# Minar2 – Major intrinsically disordered NOTCH2-binding receptor 1-like homolog, Mus musculus

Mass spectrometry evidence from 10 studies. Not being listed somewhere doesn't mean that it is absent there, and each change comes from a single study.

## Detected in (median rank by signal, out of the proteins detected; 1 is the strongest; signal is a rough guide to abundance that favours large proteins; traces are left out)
- hepatocytes	#1600 of 7600 (3 studies, 520 to 2900)
- hypothalamus	#3100 of 7100 (3 studies, 2700 to 3500)
- thalamus	#5700 of 8800 (1 study)

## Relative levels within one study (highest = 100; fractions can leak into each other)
- liver 100, brain 8, kidney 6

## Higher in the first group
- polypharmacy vs untreated control, in liver of aged male C57BL/6J mice: 6.8× (n=8)

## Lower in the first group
- C26 tumour-bearing cachexia vs PBS control, both vehicle-treated, in liver of adult male CD2F1 mice: 4.5× (n=4)

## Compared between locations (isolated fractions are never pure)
- liver vs brain, in Mus musculus: 13× higher (n=2)